# Macaca mulatta Cytochrome c oxidase subunit 6C (COX6C)

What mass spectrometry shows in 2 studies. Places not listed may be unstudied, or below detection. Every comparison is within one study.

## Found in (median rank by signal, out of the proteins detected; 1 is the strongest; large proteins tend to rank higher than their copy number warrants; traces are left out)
heart [rank 61 of 3300 (1 study)]
kidney [rank 120 of 5900 (1 study)]
supramarginal gyrus [rank 200 of 6200 (1 study)]
frontal pole [rank 220 of 6000 (1 study)]
superior temporal gyrus [rank 230 of 6000 (1 study)]
hippocampus [rank 220 of 5800 (1 study)]
skeletal muscle [rank 150 of 2000 (1 study)]
primary visual cortex [rank 130 of 1200 (1 study)]
adrenal gland [rank 340 of 7100 (1 study)]
stomach [rank 340 of 6600 (1 study)]
hypothalamus [rank 320 of 6100 (1 study)]
thymus [rank 400 of 6800 (1 study)]
dorsolateral prefrontal cortex [rank 170 of 1100 (1 study)]
pituitary gland [rank 470 of 7200 (1 study)]
entorhinal cortex [rank 220 of 1300 (1 study)]
liver [rank 440 of 4900 (1 study)]
ileocecum [rank 470 of 5300 (1 study)]
cecum [rank 540 of 6500 (1 study)]
duodenum [rank 520 of 5900 (1 study)]
pancreas [rank 490 of 5300 (1 study)]
thyroid gland [rank 480 of 5000 (1 study)]
spleen [rank 600 of 6400 (1 study)]
aortic arch [rank 650 of 4800 (1 study)]
facial skin [rank 550 of 3400 (1 study)]
femoral artery [rank 580 of 3500 (1 study)]
fallopian tube [rank 800 of 6400 (1 study)]
femoral vein [rank 690 of 3300 (1 study)]
ovary [rank 810 of 4400 (1 study)]
carotid artery [rank 920 of 4500 (1 study)]
uterus [rank 1000 of 4800 (1 study)]
skin of back [rank 1300 of 5300 (1 study)]
lung [rank 1500 of 6200 (1 study)]